**Whole-brain proteome changes in mice 21 days after repetitive mild closed head injury**

Adult male C57BL/6 mice received 12 mild closed head impacts spaced 48 hours apart, a model of the repeated concussions seen in contact sports, and were given vehicle injections afterwards. Whole brains were taken 21 days after the last impact and compared with brains of uninjured mice by label-free proteomics. The study found complement activation and microglial activation in this model.

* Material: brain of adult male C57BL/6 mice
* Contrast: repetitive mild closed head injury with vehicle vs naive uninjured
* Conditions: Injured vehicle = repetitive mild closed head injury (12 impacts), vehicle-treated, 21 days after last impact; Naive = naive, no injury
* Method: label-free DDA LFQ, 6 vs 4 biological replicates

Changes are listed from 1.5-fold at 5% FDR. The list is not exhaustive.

Of 2909 proteins compared, 31 were higher and 4 lower in “Injured vehicle” than in “Naive”.

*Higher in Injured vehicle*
{"Gene": "Rpl30", "Name": "Large ribosomal subunit protein eL30", "Factor": "3.9×", "Same direction in": "6/6", "q": 0.0008}
{"Gene": "Tceal5", "Name": "Transcription elongation factor A protein-like 5", "Factor": "2.8×", "Same direction in": "2/2", "q": 0.02}
{"Gene": "Sypl1", "Name": "Synaptophysin-like protein 1", "Factor": "2.7×", "Same direction in": "5/5", "q": 0.02}
{"Gene": "Ndufa7", "Name": "NADH dehydrogenase [ubiquinone] 1 alpha subcomplex subunit 7", "Factor": "2.5×", "Same direction in": "6/6", "q": 0.002}
{"Gene": "Myadm", "Name": "Myeloid-associated differentiation marker", "Factor": "2.5×", "Same direction in": "2/2", "q": 0.03}
{"Gene": "Rpl27", "Name": "Large ribosomal subunit protein eL27", "Factor": "2.3×", "Same direction in": "6/6", "q": 0.03}
{"Gene": "Tecr", "Name": "Very-long-chain enoyl-CoA reductase", "Factor": "2.3×", "Same direction in": "6/6", "q": 0.01}
{"Gene": "C1qc", "Name": "Complement C1q subcomponent subunit C", "Factor": "2.2×", "Same direction in": "2/2", "q": 0.03}
{"Gene": "Emc2", "Name": "ER membrane protein complex subunit 2", "Factor": "2.1×", "Same direction in": "6/6", "q": 0.03}
{"Gene": "H3-3a/H3-5", "Name": "Histone H3.3", "Factor": "2.1×", "Same direction in": "6/6", "q": 0.01}
{"Gene": "Rbx1", "Name": "E3 ubiquitin-protein ligase RBX1", "Factor": "2×", "Same direction in": "4/4", "q": 0.03}
{"Gene": "Slc7a5", "Name": "Large neutral amino acids transporter small subunit 1", "Factor": "1.9×", "Same direction in": "6/6", "q": 0.03}
{"Gene": "Lamp1", "Name": "Lysosome-associated membrane glycoprotein 1", "Factor": "1.9×", "Same direction in": "6/6", "q": 0.02}
{"Gene": "Plp1", "Name": "Myelin proteolipid protein", "Factor": "1.9×", "Same direction in": "6/6", "q": 0.01}
{"Gene": "Gap43", "Name": "Neuromodulin", "Factor": "1.8×", "Same direction in": "6/6", "q": 0.006}
{"Gene": "Rpl37a", "Name": "Large ribosomal subunit protein eL43", "Factor": "1.8×", "Same direction in": "6/6", "q": 0.03}
{"Gene": "Ly6h", "Name": "Lymphocyte antigen 6H", "Factor": "1.8×", "Same direction in": "6/6", "q": 0.03}
{"Gene": "Rps26", "Name": "Small ribosomal subunit protein eS26", "Factor": "1.7×", "Same direction in": "5/5", "q": 0.01}
{"Gene": "Sri", "Name": "Sorcin", "Factor": "1.7×", "Same direction in": "6/6", "q": 0.01}
{"Gene": "Slc25a13", "Name": "Electrogenic aspartate/glutamate antiporter SLC25A13, mitochondrial", "Factor": "1.7×", "Same direction in": "6/6", "q": 0.007}
{"Gene": "Rpl13", "Name": "Large ribosomal subunit protein eL13", "Factor": "1.7×", "Same direction in": "6/6", "q": 0.03}
{"Gene": "Taldo1", "Name": "Transaldolase", "Factor": "1.7×", "Same direction in": "6/6", "q": 0.01}
{"Gene": "Fam162a", "Name": "Protein FAM162A", "Factor": "1.7×", "Same direction in": "6/6", "q": 0.03}
{"Gene": "Mbp", "Name": "Myelin basic protein", "Factor": "1.6×", "Same direction in": "6/6", "q": 0.007}
{"Gene": "Gng7", "Name": "Guanine nucleotide-binding protein G(I)/G(S)/G(O) subunit gamma-7", "Factor": "1.6×", "Same direction in": "6/6", "q": 0.03}
{"Gene": "Acyp2", "Name": "Acylphosphatase-2", "Factor": "1.6×", "Same direction in": "6/6", "q": 0.03}
{"Gene": "Rpl8", "Name": "Large ribosomal subunit protein uL2", "Factor": "1.6×", "Same direction in": "6/6", "q": 0.03}
{"Gene": "Rps16", "Name": "Small ribosomal subunit protein uS9", "Factor": "1.6×", "Same direction in": "6/6", "q": 0.04}
{"Gene": "Nudt11/Nudt10", "Name": "Diphosphoinositol polyphosphate phosphohydrolase 3-beta", "Factor": "1.6×", "Same direction in": "6/6", "q": 0.03}
{"Gene": "Tmx3", "Name": "Protein disulfide-isomerase TMX3", "Factor": "1.6×", "Same direction in": "6/6", "q": 0.03}
{"Gene": "Cd9", "Name": "CD9 antigen", "Factor": "1.5×", "Same direction in": "6/6", "q": 0.03}

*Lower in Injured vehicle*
{"Gene": "Kcnc3", "Description": "Voltage-gated potassium channel KCNC3", "Factor": "2.9×", "Same direction in": "6/6", "q": 0.002}
{"Gene": "Syne1", "Description": "Nesprin-1", "Factor": "2×", "Same direction in": "6/6", "q": 0.01}
{"Gene": "Sec13", "Description": "Protein SEC13 homolog", "Factor": "1.6×", "Same direction in": "6/6", "q": 0.02}
{"Gene": "Rcn2", "Description": "Reticulocalbin-2", "Factor": "1.5×", "Same direction in": "6/6", "q": 0.01}

The complement component C1qc and the lysosomal membrane protein Lamp1 rise after injury, in line with complement activation and increased phagocytic activity by microglia. Several ribosomal proteins, histone H3.3, and the myelin proteins Plp1 and Mbp are also higher, while the potassium channel Kcnc3, which is abundant in cerebellum, is lower; as whole brains were analysed, some of these shifts could partly reflect differences in the regions included at dissection.